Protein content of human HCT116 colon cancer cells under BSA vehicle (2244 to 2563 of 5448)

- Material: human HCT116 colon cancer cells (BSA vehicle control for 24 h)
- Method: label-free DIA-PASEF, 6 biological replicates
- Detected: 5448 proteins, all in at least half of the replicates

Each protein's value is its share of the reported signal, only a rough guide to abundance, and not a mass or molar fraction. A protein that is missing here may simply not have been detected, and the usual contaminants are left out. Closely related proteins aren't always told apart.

- EML3 Echinoderm microtubule-associated protein-like 3 — 60 ppm
- PLK1 Serine/threonine-protein kinase PLK1 — 60 ppm
- ASCC2 Activating signal cointegrator 1 complex subunit 2 — 60 ppm
- ERGIC1 Endoplasmic reticulum-Golgi intermediate compartment protein 1 — 60 ppm
- MINPP1 Multiple inositol polyphosphate phosphatase 1 — 60 ppm
- SREK1 Splicing regulatory glutamine/lysine-rich protein 1 — 60 ppm
- SGPL1 Sphingosine-1-phosphate lyase 1 — 60 ppm
- NEDD8 Ubiquitin-like protein NEDD8 — 60 ppm
- UCKL1 Uridine-cytidine kinase-like 1 — 60 ppm
- PDF Peptide deformylase, mitochondrial — 59 ppm
- ENDOG Endonuclease G, mitochondrial — 59 ppm
- PLD3 5'-3' exonuclease PLD3 — 59 ppm
- EXOSC6 Exosome complex component MTR3 — 59 ppm
- NOP53 Ribosome biogenesis protein NOP53 — 59 ppm
- MAPK14 Mitogen-activated protein kinase 14 — 59 ppm
- STUB1 E3 ubiquitin-protein ligase CHIP — 59 ppm
- NELFCD Negative elongation factor C/D — 59 ppm
- FANCI Fanconi anemia group I protein — 59 ppm
- CSTF2T Cleavage stimulation factor subunit 2 tau variant — 59 ppm
- ABCC1 Multidrug resistance-associated protein 1 — 59 ppm
- CFDP1 Craniofacial development protein 1 — 59 ppm
- IFT25 Intraflagellar transport protein 25 homolog — 59 ppm
- MCAM Cell surface glycoprotein MUC18 — 59 ppm
- CD109 CD109 antigen — 59 ppm
- AGFG1 Arf-GAP domain and FG repeat-containing protein 1 — 59 ppm
- NDC1 Nucleoporin NDC1 — 59 ppm
- AKAP1 A-kinase anchor protein 1, mitochondrial — 59 ppm
- HDDC2 5'-deoxynucleotidase HDDC2 — 59 ppm
- DDX51 ATP-dependent RNA helicase DDX51 — 59 ppm
- MALT1 Mucosa-associated lymphoid tissue lymphoma translocation protein 1 — 59 ppm
- TIPRL TIP41-like protein — 59 ppm
- TMEM230 Transmembrane protein 230 — 59 ppm
- NUP214 Nuclear pore complex protein Nup214 — 59 ppm
- PRIM2 DNA primase large subunit — 59 ppm
- NUP153 Nuclear pore complex protein Nup153 — 59 ppm
- LPCAT1 Lysophosphatidylcholine acyltransferase 1 — 59 ppm
- CUL4A Cullin-4A — 59 ppm
- SLC29A1 Equilibrative nucleoside transporter 1 — 59 ppm
- SMARCE1 SWI/SNF-related matrix-associated actin-dependent regulator of chromatin subfamily E member 1 — 59 ppm
- PLXNB2 Plexin-B2 — 59 ppm
- CBX1 Chromobox protein homolog 1 — 58 ppm
- RABEP1 Rab GTPase-binding effector protein 1 — 58 ppm
- IGFBP3 Insulin-like growth factor-binding protein 3 — 58 ppm, detected in 3 of 6
- LIG3 DNA ligase 3 — 58 ppm
- PRPS1 Ribose-phosphate pyrophosphokinase 1 — 58 ppm
- MTX1 Metaxin-1 — 58 ppm
- RABL6 Rab-like protein 6 — 58 ppm
- MAP2K3 Dual specificity mitogen-activated protein kinase kinase 3 — 58 ppm
- SCRN1 Secernin-1 — 58 ppm
- M6PR Cation-dependent mannose-6-phosphate receptor — 58 ppm
- SDR39U1 Epimerase family protein SDR39U1 — 58 ppm, detected in 5 of 6
- ARFGAP1 ADP-ribosylation factor GTPase-activating protein 1 — 58 ppm
- MTPAP Poly(A) RNA polymerase, mitochondrial — 58 ppm
- PPFIA1 Liprin-alpha-1 — 58 ppm
- SLC12A2 Solute carrier family 12 member 2 — 58 ppm
- COPG2 Coatomer subunit gamma-2 — 58 ppm
- GTF3C1 General transcription factor 3C polypeptide 1 — 58 ppm
- ASL Argininosuccinate lyase — 58 ppm
- TMX2 Thioredoxin-related transmembrane protein 2 — 58 ppm
- PHF6 PHD finger protein 6 — 58 ppm, detected in 4 of 6
- VPS4A Vacuolar protein sorting-associated protein 4A — 58 ppm
- IMP4 U3 small nucleolar ribonucleoprotein protein IMP4 — 58 ppm
- GTF2H4 General transcription factor IIH subunit 4 — 58 ppm
- RNF20 E3 ubiquitin-protein ligase BRE1A — 58 ppm
- CDC27 Cell division cycle protein 27 homolog — 58 ppm
- ALDH4A1 Delta-1-pyrroline-5-carboxylate dehydrogenase, mitochondrial — 58 ppm
- ATG3 Ubiquitin-like-conjugating enzyme ATG3 — 58 ppm
- ENSA Alpha-endosulfine — 58 ppm
- TOM1L1 TOM1-like protein 1 — 57 ppm
- ELP3 Elongator complex protein 3 — 57 ppm
- DLG1 Disks large homolog 1 — 57 ppm
- TMEM214 Transmembrane protein 214 — 57 ppm
- GMPPB Mannose-1-phosphate guanylyltransferase catalytic subunit beta — 57 ppm
- TNPO2 Transportin-2 — 57 ppm
- PRPSAP1 Phosphoribosyl pyrophosphate synthase-associated protein 1 — 57 ppm
- KIF1B Kinesin-like protein KIF1B — 57 ppm
- RNF14 E3 ubiquitin-protein ligase RNF14 — 57 ppm
- PPP1R8 Nuclear inhibitor of protein phosphatase 1 — 57 ppm
- USP47 Ubiquitin carboxyl-terminal hydrolase 47 — 57 ppm
- SDAD1 Protein SDA1 homolog — 57 ppm
- EIF1AD Probable RNA-binding protein EIF1AD — 57 ppm
- TYMP Thymidine phosphorylase — 57 ppm
- MEPCE 7SK snRNA methylphosphate capping enzyme — 57 ppm
- PSMD10 26S proteasome non-ATPase regulatory subunit 10 — 57 ppm
- SEC23B Protein transport protein Sec23B — 57 ppm
- STX10 Syntaxin-10 — 57 ppm
- MRPL27 Large ribosomal subunit protein bL27m — 57 ppm
- MACROH2A2 Core histone macro-H2A.2 — 57 ppm
- MTUS1 Microtubule-associated tumor suppressor 1 — 57 ppm
- ZFPL1 Zinc finger protein-like 1 — 57 ppm
- ARID1A AT-rich interactive domain-containing protein 1A — 57 ppm
- IST1 IST1 homolog — 57 ppm
- XPO4 Exportin-4 — 57 ppm
- GBE1 1,4-alpha-glucan-branching enzyme — 57 ppm
- ARFIP2 Arfaptin-2 — 57 ppm
- ADISSP Adipose-secreted signaling protein — 57 ppm
- PAF1 RNA polymerase II-associated factor 1 homolog — 57 ppm
- MMS19 MMS19 nucleotide excision repair protein homolog — 57 ppm
- KITLG Kit ligand — 57 ppm
- DDX41 Probable ATP-dependent RNA helicase DDX41 — 57 ppm
- KIFBP KIF-binding protein — 56 ppm
- ARHGEF2 Rho guanine nucleotide exchange factor 2 — 56 ppm
- KPNA1 Importin subunit alpha-5 — 56 ppm
- DPP9 Dipeptidyl peptidase 9 — 56 ppm
- NUFIP2 FMR1-interacting protein NUFIP2 — 56 ppm
- NAB2 NGFI-A-binding protein 2 — 56 ppm
- TFIP11 Tuftelin-interacting protein 11 — 56 ppm
- VPS25 Vacuolar protein-sorting-associated protein 25 — 56 ppm
- FKBP5 Peptidyl-prolyl cis-trans isomerase FKBP5 — 56 ppm
- SH3GLB1 Endophilin-B1 — 56 ppm
- SSU72 RNA polymerase II subunit A C-terminal domain phosphatase SSU72 — 56 ppm
- DIS3L2 DIS3-like exonuclease 2 — 56 ppm
- FAM91A1 Protein FAM91A1 — 56 ppm
- KIRREL1 Kin of IRRE-like protein 1 — 56 ppm, detected in 5 of 6
- BCL7C B-cell CLL/lymphoma 7 protein family member C — 56 ppm
- POLR1A DNA-directed RNA polymerase I subunit RPA1 — 56 ppm
- NUCB2 Nucleobindin-2 — 56 ppm
- NCEH1 Neutral cholesterol ester hydrolase 1 — 56 ppm
- FRYL Protein furry homolog-like — 56 ppm
- SNTB2 Beta-2-syntrophin — 56 ppm
- TACC3 Transforming acidic coiled-coil-containing protein 3 — 56 ppm
- MACF1 Microtubule-actin cross-linking factor 1, isoforms 1/2/3/4/5 — 56 ppm
- CPNE2 Copine-2 — 56 ppm
- ORC5 Origin recognition complex subunit 5 — 56 ppm
- FASTKD2 FAST kinase domain-containing protein 2, mitochondrial — 56 ppm
- FUCA1 Tissue alpha-L-fucosidase — 56 ppm
- LSM14B Protein LSM14 homolog B — 56 ppm
- DNAJB4 DnaJ homolog subfamily B member 4 — 56 ppm
- RIOX2 Ribosomal oxygenase 2 — 56 ppm
- NOL10 Nucleolar protein 10 — 56 ppm
- SIN3A Paired amphipathic helix protein Sin3a — 56 ppm
- DDI2 Protein DDI1 homolog 2 — 56 ppm
- PUM3 Pumilio homolog 3 — 55 ppm
- TXLNA Alpha-taxilin — 55 ppm
- VPS33B Vacuolar protein sorting-associated protein 33B — 55 ppm
- RBM42 RNA-binding protein 42 — 55 ppm
- PITPNA Phosphatidylinositol transfer protein alpha isoform — 55 ppm
- GTPBP1 GTP-binding protein 1 — 55 ppm
- STAG1 Cohesin subunit SA-1 — 55 ppm
- PTGFRN Prostaglandin F2 receptor negative regulator — 55 ppm
- TPD52L1 Tumor protein D53 — 55 ppm
- FKBP10 Peptidyl-prolyl cis-trans isomerase FKBP10 — 55 ppm
- BRI3BP BRI3-binding protein — 55 ppm
- NXF1 Nuclear RNA export factor 1 — 55 ppm
- ABI1 Abl interactor 1 — 55 ppm
- PRRC2C Protein PRRC2C — 55 ppm
- CD47 Leukocyte surface antigen CD47 — 55 ppm
- MOV10 Helicase MOV-10 — 55 ppm
- TRRAP Transformation/transcription domain-associated protein — 55 ppm
- TIMM21 Mitochondrial import inner membrane translocase subunit Tim21 — 55 ppm
- KIF11 Kinesin-like protein KIF11 — 55 ppm
- TCAF1 TRPM8 channel-associated factor 1 — 54 ppm
- NT5E 5'-nucleotidase — 54 ppm
- NUP88 Nuclear pore complex protein Nup88 — 54 ppm
- GATD3 Glutamine amidotransferase-like class 1 domain-containing protein 3, mitochondrial — 54 ppm
- TERF2IP Telomeric repeat-binding factor 2-interacting protein 1 — 54 ppm
- CAPZA2 F-actin-capping protein subunit alpha-2 — 54 ppm
- ATP6V1H V-type proton ATPase subunit H — 54 ppm
- OPA1 Dynamin-like GTPase OPA1, mitochondrial — 54 ppm
- MT-CYB Cytochrome b — 54 ppm, detected in 4 of 6
- MRPS9 Small ribosomal subunit protein uS9m — 54 ppm
- ZRANB2 Zinc finger Ran-binding domain-containing protein 2 — 54 ppm
- SULT1A1 Sulfotransferase 1A1 — 54 ppm
- DHODH Dihydroorotate dehydrogenase (quinone), mitochondrial — 54 ppm
- DYNLRB1 Dynein light chain roadblock-type 1 — 54 ppm
- VIRMA Protein virilizer homolog — 54 ppm
- UBAC2 Ubiquitin-associated domain-containing protein 2 — 54 ppm
- SPINT2 Kunitz-type protease inhibitor 2 — 54 ppm
- XPO6 Exportin-6 — 53 ppm
- LARP7 La-related protein 7 — 53 ppm
- DNPH1 5-hydroxymethyl-dUMP N-hydrolase — 53 ppm
- EGFR Epidermal growth factor receptor — 53 ppm
- RRAGC Ras-related GTP-binding protein C — 53 ppm
- RAD51C DNA repair protein RAD51 homolog 3 — 53 ppm
- SDSL Serine dehydratase-like — 53 ppm
- GLE1 mRNA export factor GLE1 — 53 ppm
- BTF3L4 Transcription factor BTF3 homolog 4 — 53 ppm
- PPM1A Protein phosphatase 1A — 53 ppm
- NDUFS8 NADH dehydrogenase [ubiquinone] iron-sulfur protein 8, mitochondrial — 53 ppm
- MRPS26 Small ribosomal subunit protein mS26 — 53 ppm
- TPP2 Tripeptidyl-peptidase 2 — 53 ppm
- RAB3GAP1 Rab3 GTPase-activating protein catalytic subunit — 53 ppm
- INTS1 Integrator complex subunit 1 — 53 ppm
- ZC3H7B Zinc finger CCCH domain-containing protein 7B — 53 ppm
- FNTA Protein farnesyltransferase/geranylgeranyltransferase type-1 subunit alpha — 53 ppm
- CUL1 Cullin-1 — 53 ppm
- HIKESHI Protein Hikeshi — 53 ppm
- MRPL41 Large ribosomal subunit protein mL41 — 53 ppm
- PELO Protein pelota homolog — 53 ppm
- PPP6R3 Serine/threonine-protein phosphatase 6 regulatory subunit 3 — 53 ppm
- NAGK N-acetyl-D-glucosamine kinase — 53 ppm
- POLRMT DNA-directed RNA polymerase, mitochondrial — 53 ppm
- CD63 CD63 antigen — 53 ppm
- CHTOP Chromatin target of PRMT1 protein — 53 ppm
- SLTM SAFB-like transcription modulator — 53 ppm
- THOC3 THO complex subunit 3 — 53 ppm
- TRNT1 CCA tRNA nucleotidyltransferase 1, mitochondrial — 53 ppm
- CAV2 Caveolin-2 — 53 ppm
- FMR1 Fragile X messenger ribonucleoprotein 1 — 53 ppm
- LLGL2 LLGL scribble cell polarity complex component 2 — 53 ppm
- RRAS2 Ras-related protein R-Ras2 — 53 ppm
- ANLN Anillin — 52 ppm
- ZW10 Centromere/kinetochore protein zw10 homolog — 52 ppm
- MRPS11 Small ribosomal subunit protein uS11m — 52 ppm
- DOHH Deoxyhypusine hydroxylase — 52 ppm
- LYPLA2 Acyl-protein thioesterase 2 — 52 ppm
- BOLA2 BolA-like protein 2 — 52 ppm
- FAM177A1 Protein FAM177A1 — 52 ppm
- EXOSC2 Exosome complex component RRP4 — 52 ppm
- NUP188 Nucleoporin NUP188 — 52 ppm
- APIP Methylthioribulose-1-phosphate dehydratase — 52 ppm
- PITRM1 Presequence protease, mitochondrial — 52 ppm
- LYPLAL1 Lysophospholipase-like protein 1 — 52 ppm
- MTX2 Metaxin-2 — 52 ppm
- CYBA Cytochrome b-245 light chain — 52 ppm
- GCA Grancalcin — 52 ppm
- PSMD9 26S proteasome non-ATPase regulatory subunit 9 — 52 ppm
- CCDC25 Coiled-coil domain-containing protein 25 — 52 ppm
- MB21D2 Nucleotidyltransferase MB21D2 — 52 ppm, detected in 3 of 6
- EPS8 Epidermal growth factor receptor kinase substrate 8 — 52 ppm
- TAP1 Antigen peptide transporter 1 — 52 ppm
- FLNC Filamin-C — 52 ppm
- SNF8 Vacuolar-sorting protein SNF8 — 52 ppm
- NUDCD3 NudC domain-containing protein 3 — 52 ppm
- GIT1 ARF GTPase-activating protein GIT1 — 52 ppm
- ATP6V1D V-type proton ATPase subunit D — 52 ppm
- RBM26 RNA-binding protein 26 — 52 ppm
- GAA Lysosomal alpha-glucosidase — 52 ppm
- SPG21 Maspardin — 52 ppm
- DYNC1I2 Cytoplasmic dynein 1 intermediate chain 2 — 52 ppm
- CASP8 Caspase-8 — 52 ppm
- PTP4A2 Protein tyrosine phosphatase type IVA 2 — 52 ppm
- RGS10 Regulator of G-protein signaling 10 — 52 ppm
- UBL4A Ubiquitin-like protein 4A — 51 ppm
- RDH13 Retinol dehydrogenase 13 — 51 ppm
- ALG11 GDP-Man:Man(3)GlcNAc(2)-PP-Dol alpha-1,2-mannosyltransferase — 51 ppm, detected in 5 of 6
- KIF4A Chromosome-associated kinesin KIF4A — 51 ppm
- ARK2N Protein ARK2N — 51 ppm
- MIX23 Protein MIX23 — 51 ppm
- HSF1 Heat shock factor protein 1 — 51 ppm
- MAP7 Ensconsin — 51 ppm
- MPHOSPH10 U3 small nucleolar ribonucleoprotein protein MPP10 — 51 ppm
- EIF2B3 Translation initiation factor eIF2B subunit gamma — 51 ppm
- MAIP1 m-AAA protease-interacting protein 1, mitochondrial — 51 ppm
- ATP2B1 Plasma membrane calcium-transporting ATPase 1 — 51 ppm
- KNSTRN Small kinetochore-associated protein — 51 ppm
- SEC62 Translocation protein SEC62 — 51 ppm
- TXNL4A Thioredoxin-like protein 4A — 51 ppm
- DIP2B Disco-interacting protein 2 homolog B — 51 ppm
- TSPO Translocator protein — 51 ppm
- CIAO2A Cytosolic iron-sulfur assembly component 2A — 51 ppm
- ARGLU1 Arginine and glutamate-rich protein 1 — 51 ppm
- CTDP1 RNA polymerase II subunit A C-terminal domain phosphatase — 51 ppm
- MGA MAX gene-associated protein — 51 ppm
- NME3 Nucleoside diphosphate kinase 3 — 51 ppm
- WDR45B WD repeat domain phosphoinositide-interacting protein 3 — 51 ppm
- THG1L Probable tRNA(His) guanylyltransferase — 51 ppm
- ASF1B Histone chaperone ASF1B — 51 ppm
- RIOK1 Serine/threonine-protein kinase RIO1 — 51 ppm
- MAOA Amine oxidase [flavin-containing] A — 51 ppm, detected in 5 of 6
- PRRC2A Protein PRRC2A — 51 ppm
- SPINT1 Kunitz-type protease inhibitor 1 — 51 ppm
- RAB3B Ras-related protein Rab-3B — 50 ppm
- PRRC1 Protein PRRC1 — 50 ppm
- ANAPC7 Anaphase-promoting complex subunit 7 — 50 ppm
- SELENOT Thioredoxin reductase-like selenoprotein T — 50 ppm
- CDK5 Cyclin-dependent kinase 5 — 50 ppm
- HRAS GTPase HRas — 50 ppm
- NDUFA2 NADH dehydrogenase [ubiquinone] 1 alpha subcomplex subunit 2 — 50 ppm
- KIF23 Kinesin-like protein KIF23 — 50 ppm
- ERI3 ERI1 exoribonuclease 3 — 50 ppm
- PPP3R1 Calcineurin subunit B type 1 — 50 ppm
- NCSTN Nicastrin — 50 ppm
- DHCR7 7-dehydrocholesterol reductase — 50 ppm
- DPCD Protein DPCD — 50 ppm
- CHAMP1 Chromosome alignment-maintaining phosphoprotein 1 — 50 ppm
- CALD1 Caldesmon — 50 ppm
- ENDOD1 Endonuclease domain-containing 1 protein — 50 ppm
- AQR RNA helicase aquarius — 50 ppm
- EHD2 EH domain-containing protein 2 — 50 ppm
- SORT1 Sortilin — 50 ppm
- NOP14 Nucleolar protein 14 — 50 ppm
- SPC24 Kinetochore protein Spc24 — 50 ppm
- GHITM Growth hormone-inducible transmembrane protein — 50 ppm
- NT5C 5'(3')-deoxyribonucleotidase, cytosolic type — 50 ppm
- SURF2 Surfeit locus protein 2 — 50 ppm
- IMPDH1 Inosine-5'-monophosphate dehydrogenase 1 — 50 ppm
- POLR2G DNA-directed RNA polymerase II subunit RPB7 — 50 ppm
- VPS28 Vacuolar protein sorting-associated protein 28 homolog — 50 ppm
- PDXP Chronophin — 50 ppm
- FAF1 FAS-associated factor 1 — 50 ppm
- PHF2 Lysine-specific demethylase PHF2 — 50 ppm
- LSM6 U6 snRNA-associated Sm-like protein LSm6 — 50 ppm
- GCDH Glutaryl-CoA dehydrogenase, mitochondrial — 50 ppm
- AP1S1 AP-1 complex subunit sigma-1A — 50 ppm
- VKORC1L1 Vitamin K epoxide reductase complex subunit 1-like protein 1 — 50 ppm
- MRPS18A Large ribosomal subunit protein mL66 — 50 ppm
- PPP1R10 Serine/threonine-protein phosphatase 1 regulatory subunit 10 — 50 ppm
- BUD13 BUD13 homolog — 50 ppm
- ORC4 Origin recognition complex subunit 4 — 50 ppm
- RHOT2 Mitochondrial Rho GTPase 2 — 50 ppm
- GRK6 G protein-coupled receptor kinase 6 — 49 ppm, detected in 5 of 6
- ADPRS ADP-ribosylhydrolase ARH3 — 49 ppm
- MRPL10 Large ribosomal subunit protein uL10m — 49 ppm
- HEBP1 Heme-binding protein 1 — 49 ppm
- NRF1 Nuclear respiratory factor 1 — 49 ppm
- ARHGEF7 Rho guanine nucleotide exchange factor 7 — 49 ppm
- AKAP17A A-kinase anchor protein 17A — 49 ppm, detected in 5 of 6
- GMFB Glia maturation factor beta — 49 ppm
- QTRT1 Queuine tRNA-ribosyltransferase catalytic subunit 1 — 49 ppm
- BRAT1 Integrator complex assembly factor BRAT1 — 49 ppm
- FTH1 Ferritin heavy chain — 49 ppm
- DNTTIP2 Deoxynucleotidyltransferase terminal-interacting protein 2 — 49 ppm
- DPF2 Zinc finger protein ubi-d4 — 49 ppm
- AKT1 RAC-alpha serine/threonine-protein kinase — 49 ppm
- TRIP6 Thyroid receptor-interacting protein 6 — 49 ppm
- NFKB2 Nuclear factor NF-kappa-B p100 subunit — 49 ppm
- GEMIN4 Gem-associated protein 4 — 49 ppm
- BID BH3-interacting domain death agonist — 49 ppm
- CPS1 Carbamoyl-phosphate synthase [ammonia], mitochondrial — 49 ppm